Oryza sativa Os07g0545400, Probable histone H2A.2

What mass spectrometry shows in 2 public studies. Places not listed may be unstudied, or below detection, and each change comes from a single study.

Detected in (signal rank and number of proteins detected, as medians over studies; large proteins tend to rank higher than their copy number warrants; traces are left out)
- shoot (Oryza sativa with Rhizoctonia solani)	#570 of 4300 (1 study)
- shoot	#600 of 4300 (1 study)
- seed	#2600 of 6000 (1 study)

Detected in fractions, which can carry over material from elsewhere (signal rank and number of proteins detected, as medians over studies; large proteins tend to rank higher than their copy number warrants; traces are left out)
- shoot, extracellular vesicles (Oryza sativa with Rhizoctonia solani)	#980 of 3300 (1 study)
- shoot, extracellular vesicles	#1100 of 3900 (1 study)

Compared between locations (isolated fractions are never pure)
- seed vs leaf, in Oryza sativa: quantified only in seed (n=3)